# PP_1910 – Large ribosomal RNA subunit accumulation protein YceD, Pseudomonas putida

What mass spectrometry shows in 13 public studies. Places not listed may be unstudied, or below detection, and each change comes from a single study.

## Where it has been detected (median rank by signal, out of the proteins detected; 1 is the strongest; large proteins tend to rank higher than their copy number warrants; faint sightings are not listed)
* cultured cells	#970 of 2000 (13 studies, middle half 870 to 1000)

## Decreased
* acetate vs glucose as carbon source [Pseudomonas putida KT2440 wild-type strain cultures]: 2-fold (n=3)
* CRISPRi PP_0812+PP_0815+PP_4189 vs control strain [Pseudomonas putida KT2440 CRISPRi strains engineered for isoprenol production]: 1.7-fold (n=3)